Arabidopsis thaliana MYN21.7 – Transmembrane protein C9orf5 protein

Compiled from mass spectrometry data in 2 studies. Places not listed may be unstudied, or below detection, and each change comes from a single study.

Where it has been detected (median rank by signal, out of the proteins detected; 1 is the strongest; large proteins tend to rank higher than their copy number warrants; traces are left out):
- whole plant: rank 7100 of 10000 (1 study)

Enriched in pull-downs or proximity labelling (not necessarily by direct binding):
- streptavidin pull-downs from roots of Arabidopsis thaliana seedlings fed biotin | CASP1-TurboID vs cytosolic TurboID | quantified only in CASP1-TurboID (n=3)
- streptavidin pull-downs from roots of Arabidopsis thaliana seedlings fed biotin | CASP1-TurboID vs plasma membrane TurboID (SYP122) | quantified only in CASP1-TurboID (n=3)